== InaD-like protein (Patj) in Mus musculus ==

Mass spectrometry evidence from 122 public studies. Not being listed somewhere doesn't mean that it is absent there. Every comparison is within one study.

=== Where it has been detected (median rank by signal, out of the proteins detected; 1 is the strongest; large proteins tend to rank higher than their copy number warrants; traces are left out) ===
  cortical GFP-negative cells; #160 of 4700 (1 study)
  glomeruli; #710 of 9700 (1 study)
  naive CD4+ T cells; #1100 of 3800 (1 study)
  colon epithelium (Mus musculus with Citrobacter rodentium); #1400 of 6300 (1 study)
  lung; #1400 of 5700 (18 studies, middle half 820 to 2200)
  Purkinje cells; #940 of 2600 (1 study)
  brain endothelial cells; #1800 of 7200 (1 study)
  podocytes; #1800 of 5500 (2 studies, 1200 to 2400)
  late 1-cell embryo; #1800 of 5200 (2 studies, 1400 to 2200)
  mIMCD3 cells; #1800 of 5400 (1 study)
  cerebellum; #1800 of 4500 (8 studies, middle half 1500 to 2200)
  kidney tubules; #2100 of 6100 (2 studies)
  colon epithelial cells; #2100 of 5800 (4 studies, 1300 to 3100)
  MII oocytes; #2000 of 5200 (2 studies, 1500 to 2500)
  jejunum; #2500 of 7600 (2 studies, 1600 to 3400)
  late 2-cell embryo; #2100 of 5200 (2 studies, 1900 to 2300)
  kidney glomerulus; #2800 of 8800 (1 study)
  intestine; #2700 of 7600 (3 studies, 2000 to 3500)
  glomerulus; #2200 of 5100 (4 studies, 2000 to 2300)
  full-grown oocytes; #2000 of 3800 (2 studies, 1800 to 2100)
  kidney; #2500 of 5800 (17 studies, middle half 1900 to 3000)
  kidney medullary cells; #2100 of 4200 (1 study)
  pancreatic cancer cells; #2800 of 7100 (1 study)
  thalamus; #3200 of 8800 (1 study)
  blastocyst; #2300 of 4400 (3 studies, 2300 to 3200)
  small intestine epithelium; #2500 of 4900 (1 study)
  lung tumor; #2800 of 5500 (1 study)
  gastric epithelial cells; #2500 of 4400 (1 study)
  hepatocytes; #3500 of 7700 (2 studies, 3000 to 4000)
  LM3 cells; #3100 of 5800 (1 study)
  submandibular gland; #2600 of 3900 (1 study)
  mini-oocytes; #3300 of 6000 (1 study)
  sublingual gland; #2700 of 3900 (1 study)
  intestinal organoids; #2900 of 4600 (1 study)
  intestinal crypts; #2800 of 4100 (1 study)
  intestinal epithelial cells; #3800 of 7300 (1 study)
  iKras PDAC cells; #3200 of 5100 (1 study)
  pancreatic cancer organoids; #3300 of 5100 (1 study)
  small cell lung cancer cells; #3500 of 5700 (1 study)
  brain; #4000 of 7500 (10 studies, middle half 3200 to 4200)
  liver; #3700 of 6400 (17 studies, middle half 2700 to 4500)
  small intestine; #3700 of 6000 (2 studies, 3000 to 4400)
  B cells; #4100 of 7500 (1 study)
  hippocampus; #4400 of 8400 (1 study)
  pancreas; #4600 of 7900 (1 study)
  striatum; #4500 of 7200 (2 studies, 4200 to 4800)
  CD4+ T cells; #4500 of 7100 (1 study)
  Th2 cells; #4600 of 7200 (1 study)
  spermatocytes; #4700 of 7000 (1 study)
  MIN6 cells; #5200 of 8300 (1 study)
  large intestine; #4800 of 7300 (1 study)
  dorsal root ganglion; #5300 of 7900 (3 studies, 3700 to 5700)
  colon; #6000 of 8800 (1 study)

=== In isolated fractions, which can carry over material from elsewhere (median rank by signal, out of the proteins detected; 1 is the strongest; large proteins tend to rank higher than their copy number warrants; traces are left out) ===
  kidney, integral membranes; #470 of 1700 (1 study)
  lung, extracellular vesicles; #770 of 2600 (1 study)
  lung, nuclear extract; #1400 of 7400 (1 study)

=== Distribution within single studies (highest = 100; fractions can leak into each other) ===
  kidney 100, brain 76, liver 47
  late 1-cell embryo 100, MII oocytes 91, late 2-cell embryo 72, 4-cell embryo 49, down to morula 23
  kidney 100, liver 54, brain 44
  kidney 100, lung 86, small intestine 58, brain 47, down to stomach 28
  cerebellum 100, tectum 25, striatum 19, septum 10, down to olfactory bulb 10
  fractions of 4T1 cells: motile vesicles 100, small extracellular vesicles 68, large extracellular vesicles 59, blebbisomes 49, down to 2800 g pellet 44

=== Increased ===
  activated vs naive — primary B cells from mouse lymph nodes — quantified only in Activated control (n=3)
  anti-IgM + anti-CD40 (40 h) vs naive — B cells purified from lymph nodes of adult C57BL/6 mice — 3.4-fold (n=3)
  anti-IgM + IL-4 (40 h) vs naive — B cells purified from lymph nodes of adult C57BL/6 mice — 4.6-fold (n=3)
  CD3/CD28 stimulation for 48 h vs not stimulated, Foxk1 knockout — CD8+ T cells from wild-type mice — 2.4-fold (n=4)
  Citrobacter rodentium infection (14 days) vs uninfected, in epithelial Dhps-deleted mice — isolated colonic epithelial cells of mice — 17-fold (n=3)
  epithelial Dhps deletion vs floxed control, both infected with Citrobacter rodentium — isolated colonic epithelial cells of mice — 27-fold (n=3)
  72 h of epiblast-like cell induction vs untreated — mouse embryonic stem cells (E14TG2a) differentiated towards epiblast-like cells — 4.7-fold (n=4)
  4 weeks vs 1 week of age — kidney of C57BL/6J mice — 1.6-fold (n=10)
  high-fat diet vs low-fat diet — liver of mice — 1.5-fold (n=5)
  postnatal day 5 vs day 2 — oocytes isolated from mouse ovaries — 6.3-fold (n=6)
  14-week-old vs 4-week-old females — sciatic nerve of C57BL/6J mice — 1.6-fold (n=3)

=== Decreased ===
  TLR9 ligand added vs none, in wild-type B cells stimulated with anti-IgM and anti-CD40 — splenic CD23+ B cells from mice, purified and stimulated in vitro — 1.4-fold (n=4)
  TLR9 ligand added vs none, in Rock1 knockout B cells stimulated with anti-IgM and anti-CD40 — splenic CD23+ B cells from mice, purified and stimulated in vitro — 1.3-fold (n=4)
  anti-THSD7A IgG vs control IgG, in wild-type mice — isolated glomeruli of mice — 1.6-fold (n=7)
  hepatocyte Tsc1 knockout with RagA GTP vs wild type — livers of adult female mice after 24 h fasting — 1.4-fold (n=4)
  bleomycin-induced fibrosis at day 28 vs healthy day 0 — lung tissue of mice — 1.7-fold (n=4)
  bleomycin vs saline, in Vcan heterozygous mice — lung tissue of mice — 3.2-fold (n=3)
  bleomycin (21 days) vs PBS, in wild type — lung of adult C57BL/6J mice — 1.5-fold (n=3)
  4F mini-oocytes (day 21) vs in vivo fully grown oocytes — oocyte-like cells (mini-oocytes) induced in culture from mouse embryonic stem cells vs fully grown oocytes collected from ovaries of mice — 2.3-fold (n=3)
  8F mini-oocytes (day 21) vs in vivo fully grown oocytes — oocyte-like cells (mini-oocytes) induced in culture from mouse embryonic stem cells vs fully grown oocytes collected from ovaries of mice — 1.8-fold (n=3)
  morula vs 8-cell embryo — mouse oocytes and preimplantation embryos — 1.5-fold (n=3)
  early diplotene vs late pachytene spermatocytes — sorted male germ cells from mouse testis — quantified only in Late pachytene (n=3)

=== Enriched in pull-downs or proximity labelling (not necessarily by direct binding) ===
  cilia-targeted BioID2 vs BioID2 alone, both wild type — streptavidin pull-downs from biotin-labelled mouse IMCD3 cells — 3.3-fold (n=6, technical repeats)
  CLOCK pull-down vs IgG control, ZT7 — chromatin immunoprecipitates from formaldehyde-crosslinked liver of C57BL/6N mice — quantified only in CLOCK ZT7 (n=4)
  BMAL1 pull-down vs IgG control, ZT4 — chromatin immunoprecipitates from formaldehyde-crosslinked lung of C57BL/6N mice — quantified only in BMAL1 ZT4 (n=3)

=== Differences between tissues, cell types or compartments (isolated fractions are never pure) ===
  GFP-positive interneurons vs GFP-negative cells, both sham — Mus musculus — 1.5-fold higher (n=6)
  kidney vs brain — Mus musculus — 2.3-fold higher (n=2)
  kidney vs liver, ZT4 — Mus musculus nuclear extract — 2-fold higher (n=3)
  kidney vs liver, ZT7 — Mus musculus nuclear extract — 2.4-fold higher (n=3)
  kidney vs liver, ZT10 — Mus musculus nuclear extract — 2.6-fold higher (n=3)
  liver vs brain — Mus musculus — 1.6-fold lower (n=2)
  lung vs kidney — Mus musculus — quantified only in lung (n=3)
  lung vs liver, ZT7 — Mus musculus nuclear extract — 5.5-fold higher (n=3)
  lung vs liver, ZT10 — Mus musculus nuclear extract — 9.1-fold higher (n=3)
  podocytes vs endothelial cells — Mus musculus — 6.8-fold higher (n=5)